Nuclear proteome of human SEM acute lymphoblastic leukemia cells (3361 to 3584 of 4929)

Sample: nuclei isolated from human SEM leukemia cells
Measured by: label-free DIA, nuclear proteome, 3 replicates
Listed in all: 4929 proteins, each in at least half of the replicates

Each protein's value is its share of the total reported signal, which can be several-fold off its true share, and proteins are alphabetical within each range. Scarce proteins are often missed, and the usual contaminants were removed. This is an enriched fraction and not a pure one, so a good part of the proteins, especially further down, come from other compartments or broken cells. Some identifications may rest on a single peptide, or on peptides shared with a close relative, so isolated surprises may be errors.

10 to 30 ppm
ACAP2 (Arf-GAP with coiled-coil, ANK repeat and PH domain-containing protein 2) [Q15057]: known location: cell membrane and endosome membrane; ACOT9 (Acyl-coenzyme A thioesterase 9, mitochondrial) [Q9Y305]: known location: mitochondrion; ADNP2 (Activity-dependent neuroprotector homeobox protein 2) [Q6IQ32]: known location: nucleus; AHNAK (Neuroblast differentiation-associated protein AHNAK) [Q09666]: known location: nucleus; AHSA1 (Activator of 90 kDa heat shock protein ATPase homolog 1) [O95433]: known location: cytoplasm and cytosol; ALKBH2 (DNA oxidative demethylase ALKBH2) [Q6NS38]: known location: nucleus and nucleolus; ALPK1 (Alpha-protein kinase 1) [Q96QP1]: known location: cytoplasm and cytosol; AMOTL1 (Angiomotin-like protein 1) [Q8IY63]: known location: cell junction and tight junction; ANKRD17 (Ankyrin repeat domain-containing protein 17) [O75179]: known location: cytoplasm and nucleus; ANKS1B (Ankyrin repeat and sterile alpha motif domain-containing protein 1B) [Q7Z6G8]: known location: cytoplasm and nucleus; AP3D1 (AP-3 complex subunit delta-1) [O14617]: known location: cytoplasm and Golgi; APBB1IP (Amyloid beta A4 precursor protein-binding family B member 1-interacting protein) [Q7Z5R6]: known location: cell membrane and cell projection; ARHGAP19 (Rho GTPase-activating protein 19) [Q14CB8]: known location: nucleus; ARHGDIA (Rho GDP-dissociation inhibitor 1) [P52565]: known location: cytoplasm; ARHGEF7 (Rho guanine nucleotide exchange factor 7) [Q14155]: known location: cell junction and focal adhesion; ARL14EP (ARL14 effector protein) [Q8N8R7]: known location: cytoplasm; ATXN7 (Ataxin-7) [O15265]: known location: nucleus and nucleolus; ATXN7L3 (Ataxin-7-like protein 3) [Q14CW9]: known location: nucleus; BCL6 (B-cell lymphoma 6 protein) [P41182]: known location: nucleus; BLM (RecQ-like DNA helicase BLM) [P54132]: known location: nucleus; BORCS5 (BLOC-1-related complex subunit 5) [Q969J3]: known location: lysosome; BRIP1 (Fanconi anemia group J protein) [Q9BX63]: known location: nucleus and cytoplasm; CAAP1 (Caspase activity and apoptosis inhibitor 1) [Q9H8G2]; CAB39 (Calcium-binding protein 39) [Q9Y376]: known location: cytoplasm; CAPG (Macrophage-capping protein) [P40121]: known location: nucleus and cytoplasm; CARS1 (Cysteine--tRNA ligase, cytoplasmic) [P49589]: known location: cytoplasm.
CARS2 (Probable cysteine--tRNA ligase, mitochondrial) [Q9HA77]: known location: mitochondrion; CDC42EP3 (Cdc42 effector protein 3) [Q9UKI2]: known location: endomembrane system and cytoplasm; CDC42SE2 (CDC42 small effector protein 2) [Q9NRR3]: known location: cytoplasm and cytoskeleton; CDCA3 (Cell division cycle-associated protein 3) [Q99618]: known location: cytoplasm and cytosol; CDCA7 (Cell division cycle-associated protein 7) [Q9BWT1]: known location: nucleus and cytoplasm; CDCA7L (Cell division cycle-associated 7-like protein) [Q96GN5]: known location: cytoplasm and nucleus; CENPU (Centromere protein U) [Q71F23]: known location: cytoplasm and nucleus; CFAP74 (Cilia- and flagella-associated protein 74) [Q9C0B2]: known location: cytoplasm and cytoskeleton; CLEC11A (C-type lectin domain family 11 member A) [Q9Y240]: known location: cytoplasm and secreted; CNEP1R1 (Nuclear envelope phosphatase-regulatory subunit 1) [Q8N9A8]: known location: nucleus and cytoplasm; CNOT6 (CCR4-NOT transcription complex subunit 6) [Q9ULM6]: known location: cytoplasm and nucleus; COIL (Coilin) [P38432]: known location: nucleus and cajal body; COMMD7 (COMM domain-containing protein 7) [Q86VX2]: known location: cytoplasmic vesicle; COP1 (E3 ubiquitin-protein ligase COP1) [Q8NHY2]: known location: nucleus and cytoplasm; COX20 (Cytochrome c oxidase assembly protein COX20, mitochondrial) [Q5RI15]: known location: mitochondrion; CPNE1 (Copine-1) [Q99829]: known location: nucleus and cytoplasm; CTSS (Cathepsin S) [P25774]: known location: lysosome and secreted; DCAF13 (DDB1- and CUL4-associated factor 13) [Q9NV06]: known location: nucleus and nucleolus; DDX56 (Probable ATP-dependent RNA helicase DDX56) [Q9NY93]: known location: nucleus and nucleolus; DENND2D (DENN domain-containing protein 2D) [Q9H6A0]: known location: cytoplasm; DENND3 (DENN domain-containing protein 3) [A2RUS2]: known location: cytoplasm; DENND6A (Protein DENND6A) [Q8IWF6]: known location: recycling endosome and cytoplasm; DGCR8 (Microprocessor complex subunit DGCR8) [Q8WYQ5]: known location: nucleus and nucleolus; DHODH (Dihydroorotate dehydrogenase (quinone), mitochondrial) [Q02127]: known location: mitochondrion; DIAPH1 (Protein diaphanous homolog 1) [O60610]: known location: cell membrane and cell projection; DNAH10 (Dynein axonemal heavy chain 10) [Q8IVF4]: known location: cytoplasm and cytoskeleton.
DOCK7 (Dedicator of cytokinesis protein 7) [Q96N67]: known location: cell projection and axon; DONSON (Protein downstream neighbor of Son) [Q9NYP3]: known location: nucleus; DSTN (Destrin) [P60981]; DUSP12 (Dual specificity protein phosphatase 12) [Q9UNI6]: known location: nucleus and cytoplasm; DUT (Deoxyuridine 5'-triphosphate nucleotidohydrolase, mitochondrial) [P33316]: known location: nucleus and mitochondrion; EIF2B2 (Translation initiation factor eIF2B subunit beta) [P49770]: known location: cytoplasm and cytosol; EIF4E2 (Eukaryotic translation initiation factor 4E type 2) [O60573]: known location: cytoplasm and p-body; EMILIN1 (EMILIN-1) [Q9Y6C2]: known location: secreted and extracellular space; ERC1 (ELKS/Rab6-interacting/CAST family member 1) [Q8IUD2]: known location: cytoplasm and cytoskeleton; ERCC1 (DNA excision repair protein ERCC-1) [P07992]: known location: nucleus and cytoplasm; ESCO2 (N-acetyltransferase ESCO2) [Q56NI9]: known location: nucleus and chromosome; EXO1 (Exonuclease 1) [Q9UQ84]: known location: nucleus; EXOG (Nuclease EXOG, mitochondrial) [Q9Y2C4]: known location: mitochondrion; FAM210A (Protein FAM210A) [Q96ND0]: known location: membrane and mitochondrion; FH (Fumarate hydratase, mitochondrial) [P07954]: known location: mitochondrion and cytoplasm; FLOT1 (Flotillin-1) [O75955]: known location: cell membrane and endosome; GBE1 (1,4-alpha-glucan-branching enzyme) [Q04446]; GDAP1 (Ganglioside-induced differentiation-associated protein 1) [Q8TB36]: known location: mitochondrion and cytoplasm; GIT2 (ARF GTPase-activating protein GIT2) [Q14161]; GLRX5 (Glutaredoxin-related protein 5, mitochondrial) [Q86SX6]: known location: mitochondrion; GOSR2 (Golgi SNAP receptor complex member 2) [O14653]: known location: Golgi and endoplasmic reticulum; GPI (Glucose-6-phosphate isomerase) [P06744]: known location: cytoplasm and secreted; GSN (Gelsolin) [P06396]: known location: cytoplasm and cytoskeleton; GSTP1 (Glutathione S-transferase P) [P09211]: known location: cytoplasm and mitochondrion; GTPBP8 (GTP-binding protein 8) [Q8N3Z3]; HDHD5 (Haloacid dehalogenase-like hydrolase domain-containing 5) [Q9BXW7].
HIP1R (Huntingtin-interacting protein 1-related protein) [O75146]: known location: cytoplasm and perinuclear region; HLA-G (HLA class I histocompatibility antigen, alpha chain G) [P17693]: known location: cell membrane and endoplasmic reticulum; HMGXB4 (HMG domain-containing protein 4) [Q9UGU5]: known location: nucleus; HOMER1 (Homer protein homolog 1) [Q86YM7]: known location: cytoplasm and postsynaptic density; IKZF3 (Zinc finger protein Aiolos) [Q9UKT9]: known location: nucleus and cytoplasm; ILVBL (2-hydroxyacyl-CoA lyase 2) [A1L0T0]: known location: endoplasmic reticulum; INPP5D (Phosphatidylinositol 3,4,5-trisphosphate 5-phosphatase 1) [Q92835]: known location: cytoplasm and cell membrane; INTS15 (Integrator complex subunit 15) [Q96N11]: known location: nucleus and chromosome; IPO4 (Importin-4) [Q8TEX9]: known location: cytoplasm and nucleus; ITPRIP (Inositol 1,4,5-trisphosphate receptor-interacting protein) [Q8IWB1]: known location: cell membrane and nucleus; KIAA0930 (Uncharacterized protein KIAA0930) [Q6ICG6]; KIDINS220 (Kinase D-interacting substrate of 220 kDa) [Q9ULH0]: known location: membrane and late endosome; KIF5B (Kinesin-1 heavy chain) [P33176]: known location: cytoplasm and cytoskeleton; KMT2E (Inactive histone-lysine N-methyltransferase 2E) [Q8IZD2]: known location: chromosome and cytoplasm; LAPTM5 (Lysosomal-associated transmembrane protein 5) [Q13571]: known location: lysosome; LCORL (Ligand-dependent nuclear receptor corepressor-like protein) [Q8N3X6]: known location: nucleus; LMBRD2 (G-protein coupled receptor-associated protein LMBRD2) [Q68DH5]: known location: cell membrane; LNPK (Endoplasmic reticulum junction formation protein lunapark) [Q9C0E8]: known location: endoplasmic reticulum; LRIF1 (Ligand-dependent nuclear receptor-interacting factor 1) [Q5T3J3]: known location: chromosome and nucleus; LRRC1 (Leucine-rich repeat-containing protein 1) [Q9BTT6]: known location: cytoplasm and membrane; LRRC8A (Volume-regulated anion channel subunit LRRC8A) [Q8IWT6]: known location: cell membrane and lysosome; LSM1 (U6 snRNA-associated Sm-like protein LSm1) [O15116]: known location: cytoplasm and p-body; MAD2L1BP (MAD2L1-binding protein) [Q15013]: known location: nucleus and cytoplasm; MAP4K1 (Mitogen-activated protein kinase kinase kinase kinase 1) [Q92918]; MAP7D1 (MAP7 domain-containing protein 1) [Q3KQU3]: known location: cytoplasm and cytoskeleton; MCCC2 (Methylcrotonoyl-CoA carboxylase beta chain, mitochondrial) [Q9HCC0]: known location: mitochondrion.
MED12L (Mediator of RNA polymerase II transcription subunit 12-like protein) [Q86YW9]: known location: nucleus; METTL7A; MICAL1 ([F-actin]-monooxygenase MICAL1) [Q8TDZ2]: known location: cytoplasm and cytoskeleton; MPP1 (55 kDa erythrocyte membrane protein) [Q00013]: known location: cell membrane and cell projection; MRM2 (rRNA methyltransferase 2, mitochondrial) [Q9UI43]: known location: mitochondrion; MRPS10 (Small ribosomal subunit protein uS10m) [P82664]: known location: mitochondrion; MRPS12 (Small ribosomal subunit protein uS12m) [O15235]: known location: mitochondrion; MRPS18C (Small ribosomal subunit protein bS18m) [Q9Y3D5]: known location: mitochondrion; MRPS6 (Small ribosomal subunit protein bS6m) [P82932]: known location: mitochondrion; MTMR1 (Phosphatidylinositol-3-phosphate phosphatase MTMR1) [Q13613]: known location: cell membrane and cytoplasm; MYO19 (Unconventional myosin-XIX) [Q96H55]: known location: mitochondrion and cytoplasm; MYO1B (Unconventional myosin-Ib) [O43795]; NACA4P (Putative nascent polypeptide-associated complex subunit alpha-like protein) [Q9BZK3]; NCALD (Neurocalcin-delta) [P61601]; NCK2 (Cytoplasmic protein NCK2) [O43639]: known location: cytoplasm and endoplasmic reticulum; NIT2 (Omega-amidase NIT2) [Q9NQR4]: known location: cytoplasm; NKAP (NF-kappa-B-activating protein) [Q8N5F7]: known location: nucleus; NOA1 (Nitric oxide-associated protein 1) [Q8NC60]: known location: mitochondrion; NR4A1 (Nuclear receptor subfamily 4immunitygroup A member 1) [P22736]: known location: nucleus and cytoplasm; NRDE2 (Nuclear exosome regulator NRDE2) [Q9H7Z3]: known location: nucleus and nucleolus; NSD1 (Histone-lysine N-methyltransferase, H3 lysine-36 specific) [Q96L73]: known location: nucleus and chromosome; NSDHL (Sterol-4-alpha-carboxylate 3-dehydrogenase, decarboxylating) [Q15738]: known location: endoplasmic reticulum and lipid droplet; OTUD4 (OTU domain-containing protein 4) [Q01804]: known location: cytoplasm and nucleus; PARP16 (Protein mono-ADP-ribosyltransferase PARP16) [Q8N5Y8]: known location: endoplasmic reticulum; PBDC1 (Protein PBDC1) [Q9BVG4]; PCM1 (Pericentriolar material 1 protein) [Q15154]: known location: cytoplasm and cytoskeleton.
PCYOX1L (Prenylcysteine oxidase 1-like) [Q8NBM8]: known location: secreted; PDHX (Pyruvate dehydrogenase protein X component, mitochondrial) [O00330]: known location: mitochondrion; PEX16 (Peroxisomal membrane protein PEX16) [Q9Y5Y5]: known location: peroxisome; PEX19 (Peroxisomal biogenesis factor 19) [P40855]: known location: cytoplasm and peroxisome; PEX6 (Peroxisomal ATPase PEX6) [Q13608]: known location: cytoplasm and cytosol; PFDN4 (Prefoldin subunit 4) [Q9NQP4]: known location: nucleus and cytoplasm; PHAX (Phosphorylated adapter RNA export protein) [Q9H814]: known location: nucleus and nucleoplasm; PIGN (GPI ethanolamine phosphate transferase 1) [O95427]: known location: endoplasmic reticulum; PIGW (Glucosaminyl-phosphatidylinositol-acyltransferase PIGW) [Q7Z7B1]: known location: endoplasmic reticulum; PIH1D1 (PIH1 domain-containing protein 1) [Q9NWS0]: known location: nucleus; PIK3C2B (Phosphatidylinositol 4-phosphate 3-kinase C2 domain-containing subunit beta) [O00750]: known location: microsome and cell membrane; PIP4P1 (Type 1 phosphatidylinositol 4,5-bisphosphate 4-phosphatase) [Q86T03]: known location: late endosome membrane and lysosome; PIP5K1A (Phosphatidylinositol 4-phosphate 5-kinase type-1 alpha) [Q99755]: known location: cell membrane and cytoplasm; PKN2 (Serine/threonine-protein kinase N2) [Q16513]: known location: cytoplasm and nucleus; PLD3 (5'-3' exonuclease PLD3) [Q8IV08]: known location: endoplasmic reticulum and lysosome; PLPBP (Pyridoxal phosphate homeostasis protein) [O94903]; POLE2 (DNA polymerase epsilon subunit 2) [P56282]: known location: nucleus; PPM1L (Protein phosphatase 1L) [Q5SGD2]: known location: membrane; PPP2R5E (Serine/threonine-protein phosphatase 2A 56 kDa regulatory subunit epsilon isoform) [Q16537]: known location: cytoplasm; PRPS2 (Ribose-phosphate pyrophosphokinase 2) [P11908]; PTP4A1 (Protein tyrosine phosphatase type IVA 1) [Q93096]: known location: cell membrane and early endosome; RAB3GAP2 (Rab3 GTPase-activating protein non-catalytic subunit) [Q9H2M9]: known location: cytoplasm and endoplasmic reticulum; RAI1 (Retinoic acid-induced protein 1) [Q7Z5J4]: known location: cytoplasm and nucleus; RALB (Ras-related protein Ral-B) [P11234]: known location: cell membrane and midbody; RANBP6 (Ran-binding protein 6) [O60518]: known location: cytoplasm and nucleus; RDH13 (Retinol dehydrogenase 13) [Q8NBN7]: known location: mitochondrion.
RDH14 (Retinol dehydrogenase 14) [Q9HBH5]; REST (RE1-silencing transcription factor) [Q13127]: known location: nucleus and cytoplasm; RFTN1 (Raftlin) [Q14699]: known location: cell membrane and cytoplasm; RMC1 (Regulator of MON1-CCZ1 complex) [Q96DM3]: known location: lysosome and late endosome membrane; RNF214 (RING finger protein 214) [Q8ND24]; RPL10A (Large ribosomal subunit protein uL1) [P62906]: known location: cytoplasm; RPL23 (Large ribosomal subunit protein uL14) [P62829]: known location: cytoplasm; RPL3 (Large ribosomal subunit protein uL3) [P39023]: known location: nucleus and nucleolus; RPL38 (Large ribosomal subunit protein eL38) [P63173]: known location: cytoplasm; RPS26 (Small ribosomal subunit protein eS26) [P62854]: known location: cytoplasm and cytosol; S100A14 (Protein S100-A14) [Q9HCY8]: known location: cytoplasm; S100A9 (Protein S100-A9) [P06702]: known location: secreted and cytoplasm; SCD (Stearoyl-CoA desaturase) [O00767]: known location: endoplasmic reticulum; SERF1B; SETMAR (Histone-lysine N-methyltransferase SETMAR) [Q53H47]: known location: nucleus and chromosome; SFT2D2 (Vesicle transport protein SFT2B) [O95562]: known location: membrane; SH3BP1 (SH3 domain-binding protein 1) [Q9Y3L3]: known location: cell projection and cell junction; SLAIN1 (SLAIN motif-containing protein 1) [Q8ND83]: known location: cytoplasm and cytoskeleton; SLC2A7 (Solute carrier family 2, facilitated glucose transporter member 7) [Q6PXP3]: known location: cell membrane and apical cell membrane; SLC37A4 (Glucose-6-phosphate exchanger SLC37A4) [O43826]: known location: endoplasmic reticulum; SLX4IP (Protein SLX4IP) [Q5VYV7]; SMARCA1 (SWI/SNF-related matrix-associated actin-dependent regulator of chromatin subfamily A member 1) [P28370]: known location: nucleus and chromosome; SORD (Sorbitol dehydrogenase) [Q00796]: known location: mitochondrion and cell projection; SP1 (Transcription factor Sp1) [P08047]: known location: nucleus and cytoplasm; SPC25 (Kinetochore protein Spc25) [Q9HBM1]: known location: nucleus and chromosome; SPTLC2 (Serine palmitoyltransferase 2) [O15270]: known location: endoplasmic reticulum.
STX10 (Syntaxin-10) [O60499]: known location: Golgi; SUPT20H (Transcription factor SPT20 homolog) [Q8NEM7]: known location: nucleus; TADA2B (Transcriptional adapter 2-beta) [Q86TJ2]: known location: nucleus; TAP1 (Antigen peptide transporter 1) [Q03518]: known location: endoplasmic reticulum; TEC (Tyrosine-protein kinase Tec) [P42680]: known location: cytoplasm and cell membrane; TEFM (Transcription elongation factor, mitochondrial) [Q96QE5]: known location: mitochondrion; TGOLN2 (Trans-Golgi network integral membrane protein 2) [O43493]: known location: cell membrane and Golgi; THAP11 (THAP domain-containing protein 11) [Q96EK4]: known location: nucleus and cytoplasm; TMEM237 (Transmembrane protein 237) [Q96Q45]: known location: membrane and cell projection; TMEM70 (Transmembrane protein 70, mitochondrial) [Q9BUB7]: known location: mitochondrion; TMUB1 (Transmembrane and ubiquitin-like domain-containing protein 1) [Q9BVT8]: known location: membrane and postsynaptic cell membrane; TRAPPC2L (Trafficking protein particle complex subunit 2-like protein) [Q9UL33]: known location: cytoplasm and perinuclear region; TRIM26 (Tripartite motif-containing protein 26) [Q12899]: known location: cytoplasm and nucleus; TRIM27 (Zinc finger protein RFP) [P14373]: known location: nucleus and cytoplasm; TRIM38 (E3 ubiquitin-protein ligase TRIM38) [O00635]: known location: cytoplasm; TTC1 (Tetratricopeptide repeat protein 1) [Q99614]; TTC7A (Tetratricopeptide repeat protein 7A) [Q9ULT0]: known location: cytoplasm and cell membrane; TXNIP (Thioredoxin-interacting protein) [Q9H3M7]: known location: cytoplasm and nucleus; UBQLN2 (Ubiquilin-2) [Q9UHD9]: known location: cytoplasm and nucleus; URI1 (Unconventional prefoldin RPB5 interactor 1) [O94763]: known location: nucleus and cytoplasm; USP11 (Ubiquitin carboxyl-terminal hydrolase 11) [P51784]: known location: nucleus and cytoplasm; USP19 (Ubiquitin carboxyl-terminal hydrolase 19) [O94966]: known location: endoplasmic reticulum; USP8 (Ubiquitin carboxyl-terminal hydrolase 8) [P40818]: known location: cytoplasm and nucleus; UXT (Protein UXT) [Q9UBK9]: known location: cytoplasm and nucleus; VCL (Vinculin) [P18206]: known location: cell membrane and cell junction; VMA21 (Vacuolar ATPase assembly integral membrane protein VMA21) [Q3ZAQ7]: known location: endoplasmic reticulum and cytoplasmic vesicle.
VPS26C (Vacuolar protein sorting-associated protein 26C) [O14972]: known location: endosome; WDR13 (WD repeat-containing protein 13) [Q9H1Z4]: known location: nucleus; WDR6 (tRNA (34-2'-O)-methyltransferase regulator WDR6) [Q9NNW5]: known location: cytoplasm; WDR76 (WD repeat-containing protein 76) [Q9H967]; WDR89 (WD repeat-containing protein 89) [Q96FK6]; YAF2 (YY1-associated factor 2) [Q8IY57]: known location: nucleus; YJU2B (Probable splicing factor YJU2B) [P13994]: known location: nucleus; ZBED1 (E3 SUMO-protein ligase ZBED1) [O96006]: known location: nucleus and pml body; ZBTB14 (Zinc finger and BTB domain-containing protein 14) [O43829]: known location: nucleus; ZC3H7A (Zinc finger CCCH domain-containing protein 7A) [Q8IWR0]: known location: nucleus; ZCCHC17 (Zinc finger CCHC domain-containing protein 17) [Q9NP64]: known location: nucleus and nucleolus; ZNF646 (Zinc finger protein 646) [O15015]: known location: nucleus; ZNF652 (Zinc finger protein 652) [Q9Y2D9]: known location: nucleus; ZNF691 (Zinc finger protein 691) [Q5VV52]: known location: nucleus; ZW10 (Centromere/kinetochore protein zw10 homolog) [O43264]: known location: cytoplasm and endoplasmic reticulum; ZZEF1 (Zinc finger ZZ-type and EF-hand domain-containing protein 1) [O43149].